**NPTX1 – Neuronal pentraxin 1, Macaca fascicularis**

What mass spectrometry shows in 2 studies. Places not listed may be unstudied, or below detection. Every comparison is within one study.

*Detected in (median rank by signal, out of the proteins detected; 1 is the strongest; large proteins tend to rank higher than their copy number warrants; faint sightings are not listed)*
- cerebral cortex [rank 1100 of 5300 (1 study)]
- spinal cord [rank 3300 of 5200 (1 study)]

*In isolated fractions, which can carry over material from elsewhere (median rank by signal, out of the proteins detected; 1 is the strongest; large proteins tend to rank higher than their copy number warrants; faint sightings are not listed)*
- cerebral cortex, synaptosomes [rank 500 of 7900 (1 study)]